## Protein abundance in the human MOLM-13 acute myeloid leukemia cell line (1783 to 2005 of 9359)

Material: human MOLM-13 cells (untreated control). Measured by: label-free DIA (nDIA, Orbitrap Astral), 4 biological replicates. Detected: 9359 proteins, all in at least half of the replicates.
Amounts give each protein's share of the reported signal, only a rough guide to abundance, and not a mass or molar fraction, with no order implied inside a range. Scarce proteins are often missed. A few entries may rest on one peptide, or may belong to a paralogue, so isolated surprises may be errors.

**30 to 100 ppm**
Angio-associated migratory cell protein (AAMP); Alanine--tRNA ligase, mitochondrial (AARS2); Alanyl-tRNA editing protein Aarsd1 (AARSD1); Lysophosphatidylserine lipase ABHD12 (ABHD12); Acetyl-CoA carboxylase 1 (ACACA); Complex I assembly factor ACAD9, mitochondrial (ACAD9); Cytoplasmic aconitate hydratase (ACO1); Acyl-coenzyme A thioesterase 1 (ACOT1); Long-chain-fatty-acid--CoA ligase 4 (ACSL4); Beta-actin-like protein 2 (ACTBL2).
Double-stranded RNA-specific adenosine deaminase (ADAR); Alpha-adducin (ADD1); Acireductone dioxygenase (ADI1); Mitochondrial inner membrane m-AAA protease component AFG3L2 (AFG3L2); Aldo-keto reductase family 1 member C1 (AKR1C1); CD166 antigen (ALCAM); Aldehyde dehydrogenase, mitochondrial (ALDH2); Aldehyde dehydrogenase family 3 member A2 (ALDH3A2); AP-3 complex subunit mu-1 (AP3M1); RNA helicase aquarius (AQR).
Arfaptin-1 (ARFIP1); Rho GTPase-activating protein 15 (ARHGAP15); Rho GTPase-activating protein 17 (ARHGAP17); Rho guanine nucleotide exchange factor 6 (ARHGEF6); Armadillo repeat-containing protein 1 (ARMC1); Armadillo repeat-containing protein 6 (ARMC6); Acid ceramidase (ASAH1); Ubiquitin-like modifier-activating enzyme ATG7 (ATG7); Copper transport protein ATOX1 (ATOX1); V-type proton ATPase subunit B, kidney isoform (ATP6V1B1).
V-type proton ATPase subunit C 1 (ATP6V1C1); V-type proton ATPase subunit E 1 (ATP6V1E1); Tyrosine-protein kinase BAZ1B (BAZ1B); BH3-interacting domain death agonist (BID); Ribosome biogenesis protein BMS1 homolog (BMS1); Tyrosine-protein kinase BTK (BTK); Nuclear nucleic acid-binding protein C1D (C1D); Calpain-2 catalytic subunit (CAPN2); Probable cysteine--tRNA ligase, mitochondrial (CARS2); Core-binding factor subunit beta (CBFB).
Coiled-coil domain-containing protein 43 (CCDC43); CCAAT/enhancer-binding protein zeta (CEBPZ); Cilia- and flagella-associated protein 20 (CFAP20); Charged multivesicular body protein 3 (CHMP3); Charged multivesicular body protein 4a (CHMP4A); CCR4-NOT transcription complex subunit 9 (CNOT9); 2',3'-cyclic-nucleotide 3'-phosphodiesterase (CNP); COP9 signalosome complex subunit 5 (COPS5); COP9 signalosome complex subunit 8 (COPS8); Coronin-7 (CORO7).
Cytochrome c oxidase subunit 6A1, mitochondrial (COX6A1); Cleavage and polyadenylation specificity factor subunit 2 (CPSF2); Cleavage stimulation factor subunit 1 (CSTF1); C-terminal-binding protein 1 (CTBP1); Catenin alpha-1 (CTNNA1); Beta-catenin-like protein 1 (CTNNBL1); Cullin-2 (CUL2); Cullin-4B (CUL4B); Deoxycytidine kinase (DCK); L-xylulose reductase (DCXR).
DNA damage-binding protein 2 (DDB2); Diacylglycerol O-acyltransferase 2 (DGAT2); ATP-dependent RNA helicase DHX30 (DHX30); Dimethyladenosine transferase (DIMT1); Disco-interacting protein 2 homolog B (DIP2B); Aspartyl aminopeptidase (DNPEP); Deoxyhypusine hydroxylase (DOHH); Dolichol-phosphate mannosyltransferase subunit 3 (DPM3); Proteasome adapter and scaffold protein ECM29 (ECPAS); Eukaryotic translation initiation factor 1A, Y-chromosomal (EIF1AY).
Translation initiation factor eIF2B subunit gamma (EIF2B3); ER membrane protein complex subunit 2 (EMC2); Emerin (EMD); Exosome complex component 10 (EXOSC10); Exosome complex component RRP41 (EXOSC4); Exosome complex component MTR3 (EXOSC6); Protein FAM98A (FAM98A); Far upstream element-binding protein 3 (FUBP3); Grancalcin (GCA); Glutaryl-CoA dehydrogenase, mitochondrial (GCDH).
Gem-associated protein 4 (GEMIN4); Gem-associated protein 5 (GEMIN5); Golgi to ER traffic protein 4 homolog (GET4); DNA replication complex GINS protein PSF3 (GINS3); Alpha-galactosidase A (GLA); GMP reductase 1 (GMPR); GPN-loop GTPase 1 (GPN1); Beta-adrenergic receptor kinase 1 (GRK2); Transcription initiation factor IIB (GTF2B); General transcription factor IIF subunit 1 (GTF2F1).
General transcription factor II-I repeat domain-containing protein 2B (GTF2IRD2B); HBS1-like protein (HBS1L); Haloacid dehalogenase-like hydrolase domain-containing 5 (HDHD5); Probable E3 ubiquitin-protein ligase HERC4 (HERC4); HLA class I histocompatibility antigen, B alpha chain (HLA-B); Protein HTATIP2 (HTATIP2); Huntingtin (HTT); Voltage-gated hydrogen channel 1 (HVCN1); Immediate early response 3-interacting protein 1 (IER3IP1); Cation-independent mannose-6-phosphate receptor (IGF2R).
2-hydroxyacyl-CoA lyase 2 (ILVBL); Interleukin-1 receptor-associated kinase 4 (IRAK4); Interferon regulatory factor 8 (IRF8); Integrin beta-1 (ITGB1); Kinesin-like protein KIF2A (KIF2A); DNA ligase 1 (LIG1); Cell growth-regulating nucleolar protein (LYAR); C-Jun-amino-terminal kinase-interacting protein 3 (MAPK8IP3); Microsomal glutathione S-transferase 2 (MGST2); [F-actin]-monooxygenase MICAL1 (MICAL1).
Double-strand break repair protein MRE11 (MRE11); Large ribosomal subunit protein uL22m (MRPL22); Large ribosomal subunit protein uL4m (MRPL4); Large ribosomal subunit protein mL43 (MRPL43); Large ribosomal subunit protein mL46 (MRPL46); Large ribosomal subunit protein mL62 (MRPL58); Small ribosomal subunit protein mS22 (MRPS22); RNA-binding protein Musashi homolog 2 (MSI2); N-alpha-acetyltransferase 10 (NAA10); Condensin complex subunit 2 (NCAPH).
Protein NDRG3 (NDRG3); NADH dehydrogenase [ubiquinone] 1 beta subcomplex subunit 2, mitochondrial (NDUFB2); NADH dehydrogenase [ubiquinone] 1 beta subcomplex subunit 4 (NDUFB4); H/ACA ribonucleoprotein complex subunit 2 (NHP2); Protein NipSnap homolog 1 (NIPSNAP1); Nucleolar complex protein 3 homolog (NOC3L); Nucleolar complex protein 4 homolog (NOC4L); Nucleolar protein 11 (NOL11); Nucleolar protein 16 (NOP16); Nitric oxide synthase-interacting protein (NOSIP).
Nurim (NRM); Cytosolic purine 5'-nucleotidase (NT5C2); 5'-nucleotidase domain-containing protein 1 (NT5DC1); Cytosolic Fe-S cluster assembly factor NUBP2 (NUBP2); Nucleoporin Nup43 (NUP43); Nucleoporin p54 (NUP54); Nuclear pore complex protein Nup88 (NUP88); Protein kinase C and casein kinase substrate in neurons protein 2 (PACSIN2); p21-activated protein kinase-interacting protein 1 (PAK1IP1); Poly(A) polymerase alpha (PAPOLA).
Choline-phosphate cytidylyltransferase B (PCYT1B); Protein RRP5 homolog (PDCD11); Phosducin-like protein 3 (PDCL3); Pyridoxal kinase (PDXK); Serine/threonine-protein kinase N1 (PKN1); Phosphomannomutase 2 (PMM2); RNA-binding protein PNO1 (PNO1); DNA polymerase epsilon subunit 3 (POLE3); DNA-directed RNA polymerases I, II, and III subunit RPABC3 (POLR2H); NADPH--cytochrome P450 reductase (POR).
Phosphopantothenate--cysteine ligase (PPCS); Serine/threonine-protein phosphatase 1 regulatory subunit 10 (PPP1R10); Protein phosphatase 1 regulatory subunit 12A (PPP1R12A); Protein phosphatase 3 catalytic subunit alpha (PPP3CA); DNA primase small subunit (PRIM1); Ribose-phosphate pyrophosphokinase 1 (PRPS1); Protein PRRC2A (PRRC2A); 26S proteasome non-ATPase regulatory subunit 10 (PSMD10); Proteasome assembly chaperone 2 (PSMG2); Small ribosomal subunit protein mS39 (PTCD3).
Pseudouridylate synthase 7 homolog (PUS7); Ras-related protein Rab-27B (RAB27B); Ras-related protein Rab-44 (RAB44); Ras-related protein Rab-5B (RAB5B); Rab-like protein 6 (RABL6); Double-strand-break repair protein rad21 homolog (RAD21); DNA repair protein RAD50 (RAD50); mRNA export factor RAE1 (RAE1); Ras-related protein Ral-B (RALB); E3 SUMO-protein ligase RanBP2 (RANBP2).
Ras-related protein Rap-1A (RAP1A); RNA-binding protein 10 (RBM10); CapZ-interacting protein (RCSD1); Retinol dehydrogenase 11 (RDH11); Protein RER1 (RER1); Mitochondrial Rho GTPase 2 (RHOT2); mRNA cap guanine-N(7) methyltransferase (RNMT); Ribosomal RNA processing protein 1 homolog A (RRP1); Ribosomal RNA-processing protein 7 homolog A (RRP7A); Stromal cell-derived factor 2-like protein 1 (SDF2L1).
Protein transport protein Sec23B (SEC23B); Serpin B6 (SERPINB6); Splicing factor 3B subunit 5 (SF3B5); Sideroflexin-3 (SFXN3); Endophilin-A2 (SH3GL1); SAFB-like transcription modulator (SLTM); Vacuolar-sorting protein SNF8 (SNF8); Sorting nexin-17 (SNX17); Stromal interaction molecule 1 (STIM1); Switch-associated protein 70 (SWAP70).
Tapasin (TAPBP); Tubulin-specific chaperone E (TBCE); Protein TFG (TFG); Protein THEM6 (THEM6); Thimet oligopeptidase (THOP1); Thymocyte nuclear protein 1 (THYN1); Mitochondrial import inner membrane translocase subunit Tim8 B (TIMM8B); TIP41-like protein (TIPRL); Porimin (TMEM123); Transmembrane protein 126A (TMEM126A).
Sigma intracellular receptor 2 (TMEM97); Thiol S-methyltransferase TMT1B (TMT1B); DNA topoisomerase I, mitochondrial (TOP1MT); Alpha-taxilin (TXLNA); Ubiquitin-conjugating enzyme E2 D3 (UBE2D3); UBX domain-containing protein 1 (UBXN1); Ubiquitin carboxyl-terminal hydrolase isozyme L3 (UCHL3); Uridine-cytidine kinase 2 (UCK2); Ubiquitin recognition factor in ER-associated degradation protein 1 (UFD1); Ubiquitin carboxyl-terminal hydrolase 11 (USP11).
Ubiquitin carboxyl-terminal hydrolase 15 (USP15); U3 small nucleolar RNA-associated protein 14 homolog A (UTP14A); WW domain-binding protein 2 (WBP2); WD repeat-containing protein 11 (WDR11); WD repeat-containing protein 3 (WDR3); tRNA (guanine-N(7)-)-methyltransferase non-catalytic subunit WDR4 (WDR4); WD repeat-containing protein 5 (WDR5); WD repeat-containing protein 75 (WDR75); Tyrosine--tRNA ligase, mitochondrial (YARS2); Zinc finger CCCH domain-containing protein 15 (ZC3H15).
CAAX prenyl protease 1 homolog (ZMPSTE24); DBIRD complex subunit ZNF326 (ZNF326); Centromere/kinetochore protein zw10 homolog (ZW10).